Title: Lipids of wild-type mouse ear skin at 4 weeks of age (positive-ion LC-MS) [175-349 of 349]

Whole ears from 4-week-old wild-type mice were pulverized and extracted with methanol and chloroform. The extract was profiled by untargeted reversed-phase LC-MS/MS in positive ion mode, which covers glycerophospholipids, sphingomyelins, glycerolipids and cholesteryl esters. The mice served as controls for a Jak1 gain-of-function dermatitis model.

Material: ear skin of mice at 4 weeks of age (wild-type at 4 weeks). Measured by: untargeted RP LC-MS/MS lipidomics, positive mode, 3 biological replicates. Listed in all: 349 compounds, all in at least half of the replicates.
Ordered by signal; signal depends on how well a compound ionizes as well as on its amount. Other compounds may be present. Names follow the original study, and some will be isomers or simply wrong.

- PC 20:2_20:4
- CAR 16:0
- TG 18:1_18:1_22:4
- SM 34:2;O2
- PC 15:0_16:1
- PE P-16:0/22:4
- TG 18:0_18:1_22:1
- TG 17:1_17:2_19:2
- LPC 22:0
- PE 38:3
- TG 18:2_18:3_22:6
- PE 18:2_18:2
- TG 45:1
- PC 38:4
- TG 44:4
- PC P-34:1
- PC 25:0_18:1
- TG 46:5
- TG 14:0_18:3_22:6
- TG 17:1_18:1_20:4
- TG 18:1_18:1_19:0
- SM 32:1;O2
- DG 36:4
- SM 41:2;O2
- CAR 18:1
- TG 17:1_18:2_22:6
- PC 34:4
- PE 18:0_22:5
- SM 14:0;O2/20:0
- PC P-18:0
- TG 16:0_18:1_19:0
- TG 45:3
- CE 19:0
- PE P-18:0/22:5
- SM 43:1;O2
- CAR 18:0
- CE 18:2
- DG 36:1
- PC P-32:0
- TG 18:1_20:1_22:1
- TG 18:2_20:1_22:1
- SM 40:2;O2
- PC 23:0_18:2
- PE 16:0_16:1
- SM 44:1;O2
- TG 18:2_20:1_22:5
- PE 18:1_20:1
- PE 16:1_18:2
- SM 35:1;O2
- TG 16:1_22:6_22:6
- PC 33:0
- LPC 23:0
- PE 18:0_22:4
- TG 47:4
- LPC 25:0
- PC 26:0_18:1
- PC 14:0_14:0
- PG 16:0_18:1
- LPC 18:2
- PC 44:2
- PC 22:1_18:2
- PC 19:1_18:2
- TG 16:0_18:1_22:0
- PC 24:1_18:2
- LPC 26:0
- PC 19:0_18:2
- PE 38:7
- SM 39:1;O2
- PC P-16:0/22:5
- PC 39:6
- CAR 18:2
- DG 34:3
- TG 18:1_20:5_22:6
- TG 18:1_19:1_20:1
- TG 18:2_20:2_22:1
- TG 18:2_20:3_22:6
- TG 18:1_18:2_21:1
- DG 30:1
- PC 18:1_22:1
- PC 18:0_22:4
- DG 42:1
- PC 17:0_20:4
- PE 24:0_20:4
- TG 18:1_20:1_22:5
- TG 16:1_20:5_22:6
- PC 37:6
- PE P-18:0/22:4
- TG 16:0_22:6_22:6
- PE P-17:0/20:4
- PE P-20:0/20:4
- PE 24:0_18:1
- TG 18:1_22:6_22:6
- PC P-36:2
- DG 30:2
- CE 20:4
- DG 48:0
- PE 17:0_18:1
- PC 36:0
- TG 18:2_22:6_22:6
- TG 18:2_20:3_22:1
- CE 16:1
- PE P-18:0/20:3
- PC 29:0
- PE 17:1_18:2
- SM 36:0;O2
- PC 39:2
- SM 44:2;O2
- PE 16:1_20:4
- SM 41:3;O2
- PE P-15:0/20:4
- CAR 20:1
- PC P-16:0
- PE 39:6
- PC P-38:3
- CE 17:1
- PC 32:3
- PG 16:0_18:2
- LPC 24:1
- SM 14:0;O2/26:0
- PE 18:1_22:1
- PC 30:2
- CAR 16:1
- PE 38:1
- CE 18:0
- PC P-36:1
- BMP 22:6_22:6
- BMP 18:1_22:6
- PE 15:0_18:1
- PC P-36:0
- PC P-40:4
- SM 43:2;O2
- PC 44:12
- PG 18:0_18:1
- CE 22:6
- BMP 18:1_18:2
- PC 41:6
- PE P-20:0/22:6
- CAR 20:2
- LPC 20:0
- CAR 20:4
- PE 18:0_20:3
- DG 33:1
- DG 42:2
- PC 18:2_24:2
- PE 40:1
- SM 38:0;O2
- PC P-36:5
- PE 16:0_18:0
- PC P-20:0
- TG 49:0 [found in 2 of 3]
- DG 42:0
- PE 40:3
- BMP 18:2_22:6
- DG 36:5
- PC P-22:0
- LPC 26:1
- PE 16:0_16:0
- DG 46:0 [found in 2 of 3]
- CE 18:3
- LPC 22:6
- PE P-17:0/18:1
- DG 35:3
- CE 22:4
- PC P-42:4
- BMP 22:5_22:6
- SM 32:2;O2
- BMP 20:4_22:6
- PC P-38:2
- CAR 22:5
- CAR 22:0
- BMP 20:3_22:6
- CAR 22:6
- LPC 24:2
- BMP 20:5_22:6
- CE 16:0 [found in 2 of 3]